**Neurospora crassa Filamentation protein (NCU16652)**

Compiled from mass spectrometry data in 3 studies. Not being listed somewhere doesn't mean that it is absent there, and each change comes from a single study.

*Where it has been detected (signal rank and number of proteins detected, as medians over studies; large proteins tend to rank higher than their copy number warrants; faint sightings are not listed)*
  mycelium; #1800 of 3600 (1 study)
  conidia; #1800 of 3600 (1 study)
  cultured cells; #1800 of 3200 (2 studies, 1700 to 1800)